**lpxP, Lipid A biosynthesis palmitoleoyltransferase, Escherichia coli**

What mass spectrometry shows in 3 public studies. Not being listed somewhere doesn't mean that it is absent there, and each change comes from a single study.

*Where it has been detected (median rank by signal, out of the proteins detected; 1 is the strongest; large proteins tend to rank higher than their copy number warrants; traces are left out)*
• cultured cells; #1500 of 2700 (1 study)
• biofilm; #1600 of 2400 (1 study)

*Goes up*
• Escherichia coli ATCC 25922 cultures in LB medium | recA deletion vs wild type, both treated with ciprofloxacin | 1.9× (n=6)

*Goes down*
• uropathogenic Escherichia coli CFT073 cells grown in MOPS glucose minimal medium | fur deletion vs wild type, anaerobic growth | 95× (n=3)
• uropathogenic Escherichia coli CFT073 cells grown in MOPS glucose minimal medium | aerobic vs anaerobic growth, wild type | 120× (n=3)